**PC O-36:2**

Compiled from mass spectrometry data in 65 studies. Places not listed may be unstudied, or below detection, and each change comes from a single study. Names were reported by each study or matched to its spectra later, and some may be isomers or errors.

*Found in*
• blood plasma (Homo sapiens) [6 studies]
• liver (Mus musculus) [6 studies]
• blood serum (Homo sapiens) [5 studies]
• blood serum (Mus musculus) [4 studies]
• brain (Mus musculus) [3 studies]
• skeletal muscle (Mus musculus) [3 studies]
• cerebral cortex (Mus musculus) [3 studies]
• blood serum (Rattus norvegicus) [3 studies]
• feces (Homo sapiens) [2 studies]
• C2C12 cells (Mus musculus) [2 studies]
• feces (Mus musculus) [2 studies]
• blood plasma (Mus musculus) [2 studies]
• heart (Mus musculus) [2 studies]
• lung (Mus musculus) [2 studies]
• blood plasma (Rattus norvegicus) [2 studies]
• liver (Rattus norvegicus) [2 studies]
• blood serum (Bos taurus) [1 study]
• blood plasma (Canis lupus familiaris) [1 study]
• skeletal muscle (Danio rerio) [1 study]
• head (Drosophila melanogaster) [1 study]
• whole body (Haemonchus contortus) [1 study]
• HEK293 cells (Homo sapiens) [1 study]
• urine (Homo sapiens) [1 study]
• liver (Homo sapiens) [1 study]
• melanoma xenograft tumor (Homo sapiens with Mus musculus) [1 study]
• 22Rv1 cells (Homo sapiens) [1 study]
• induced pluripotent stem cells (Homo sapiens) [1 study]
• pluripotent stem cells (Homo sapiens) [1 study]
• definitive endoderm (Homo sapiens) [1 study]
• anterior foregut endoderm (Homo sapiens) [1 study]
• lung progenitor cells (Homo sapiens) [1 study]
• hepatocytes (Homo sapiens) [1 study]
• HCT116 cells (Homo sapiens) [1 study]
• brain organoids (Homo sapiens) [1 study]
• HepG2 cells (Homo sapiens) [1 study]
• prostate cell lines (Homo sapiens) [1 study]
• adipose stem cells (Homo sapiens) [1 study]
• thyroid (Homo sapiens) [1 study]
• A375 cells (Homo sapiens) [1 study]
• MIA PaCa-2 cells (Homo sapiens) [1 study]
• frontal cortex (Homo sapiens) [1 study]
• blood (Homo sapiens) [1 study]
• brown adipose tissue (Mus musculus) [1 study]
• ear skin (Mus musculus) [1 study]
• small intestine (Mus musculus) [1 study]
• testis (Mus musculus) [1 study]
• epididymal adipose tissue (Mus musculus) [1 study]
• gastroesophageal junction (Mus musculus) [1 study]
• basal ganglia (Mus musculus) [1 study]
• cerebellum (Mus musculus) [1 study]
• hippocampus (Mus musculus) [1 study]
• hypothalamus (Mus musculus) [1 study]
• medulla (Mus musculus) [1 study]
• midbrain (Mus musculus) [1 study]
• olfactory bulb (Mus musculus) [1 study]
• pons (Mus musculus) [1 study]
• thalamus (Mus musculus) [1 study]
• entorhinal cortex (Mus musculus) [1 study]
• primary visual cortex (Mus musculus) [1 study]
• cortical neurons (Mus musculus) [1 study]
• lung (Mus musculus with Mycobacterium tuberculosis) [1 study]
• spinal cord (Mus musculus) [1 study]
• mPDAC1 cells (Mus musculus) [1 study]
• pancreatic tumor cancer cells (Mus musculus) [1 study]
• pancreatic cancer cells (Mus musculus) [1 study]
• blood serum (Oncorhynchus mykiss) [1 study]
• hippocampus (Rattus norvegicus) [1 study]
• gastrocnemius muscle (Rattus norvegicus) [1 study]
• heart (Rattus norvegicus) [1 study]
• kidney (Rattus norvegicus) [1 study]
• lung (Rattus norvegicus) [1 study]

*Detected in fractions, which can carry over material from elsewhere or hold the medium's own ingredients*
• endometrial mesenchymal stem cells, culture medium (Homo sapiens) [1 study]
• blood plasma, HDL (Homo sapiens) [1 study]
• skeletal muscle, mitochondria (Homo sapiens) [1 study]
• frontal cortex, extracellular vesicles (Homo sapiens) [1 study]
• skeletal muscle, mitochondria (Mus musculus) [1 study]

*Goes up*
• long-chain triglyceride ketogenic diet vs control diet — plasma of mice bearing WM3000 human melanoma xenografts — 1.7x (n=12)
• LCT-MCT ketogenic diet vs control diet — plasma of mice bearing WM3000 human melanoma xenografts — 2x (n=12)
• long-chain triglyceride ketogenic diet vs control diet — plasma of mice bearing WM3311 human melanoma xenografts — 1.9x (n=10)
• LCT-MCT ketogenic diet vs control diet — plasma of mice bearing WM3311 human melanoma xenografts — 2.1x (n=10); this study has 2 more such comparisons
• SCD inhibitor CAY10566 vs vehicle, both on low oleic acid diet — blood plasma of B16F10 melanoma-bearing C57BL/6 mice — 1.9x (n=6)
• 12 weeks after Mycobacterium tuberculosis infection vs uninfected — lung of adult female BALB/c mice — 1.7x (n=5)
• lipid-depleted vs lipid-replete serum, in RPMI — KrasG12D; Trp53-null mouse pancreatic ductal adenocarcinoma cells (mPDAC1) cultured in RPMI-1640 — 3.1x (n=3)
• aged (112 weeks) vs young (8 weeks) — femoral muscle of male C57BL/6J mice — 2x (n=5)

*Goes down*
• Cre-positive (Myrf loss) vs Cre-negative, 18 weeks after tamoxifen — brain of Plp1-iCKO-Myrf mice — 1.5x (n=6)
• PTEN, TP53, CDKN2A and CDKN2B knockout vs wild type, both 1 month old — human iPSC-derived brain organoids — 2.1x (n=5)
• 16 weeks vs 3 weeks old — cerebral cortex of male and female C57BL/6NCrl mice — 5.2x (n=16)
• outer layer of 3D spheroid vs 2D monolayer — human HCT 116 colon carcinoma cells — 1.5x (n=4)
• macrophage Hif1a knockout vs wild type, maternal high-fat diet and control diet for offspring — liver of adult male C57BL/6 mice — quantified only in WT HFD/CD (n=5)
• Cre-positive (Myrf loss) vs Cre-negative, 12 weeks after tamoxifen — spinal cord of Plp1-iCKO-Myrf mice — 1.9x (n=5)
• Cre-positive (Myrf loss) vs Cre-negative, 18 weeks after tamoxifen — spinal cord of Plp1-iCKO-Myrf mice — 3.2x (n=8)
• Cre-positive (Myrf loss) vs Cre-negative, 24 weeks after tamoxifen — spinal cord of Plp1-iCKO-Myrf mice — 3.3x (n=3)

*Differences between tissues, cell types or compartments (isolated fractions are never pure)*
• cerebellum vs cerebral cortex, both 16 weeks old — Mus musculus — 2.4x higher (n=16)